Mus musculus Ighv1-61 Ig heavy chain V region 3

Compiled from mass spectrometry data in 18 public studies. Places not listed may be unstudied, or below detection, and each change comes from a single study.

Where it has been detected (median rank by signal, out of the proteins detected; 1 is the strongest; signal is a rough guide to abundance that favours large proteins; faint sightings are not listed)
* blood plasma — rank 190 of 760 (7 studies, 55 to 490)
* ascites — rank 340 of 1500 (2 studies, 210 to 460)
* blood serum — rank 390 of 950 (2 studies, 350 to 420)
* bronchoalveolar lavage fluid — rank 660 of 1100 (1 study)
* spleen — rank 4500 of 8300 (1 study)
* visceral adipose tissue — rank 4900 of 8700 (1 study)
* brown adipose tissue — rank 4800 of 7900 (1 study)
* small intestine — rank 4800 of 6900 (1 study)
* subcutaneous adipose tissue — rank 5500 of 8700 (1 study)

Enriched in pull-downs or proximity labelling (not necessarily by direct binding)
* immunoprecipitates from wild-type E16.5 foetal testes of mice | anti-TPR IP vs control rabbit serum IP | quantified only in TPR IP (n=3)
* immunoprecipitates from mouse hippocampus extract | anti-α5 IP vs anti-Gria2/3 control IP | 2.1× (n=4)
* anti-human alpha-1 antitrypsin immunoprecipitates from livers of male C57BL/6J mice | anti-Z-AAT immunoprecipitation in PiZ mice vs in wild-type mice | 3.6× (n=4)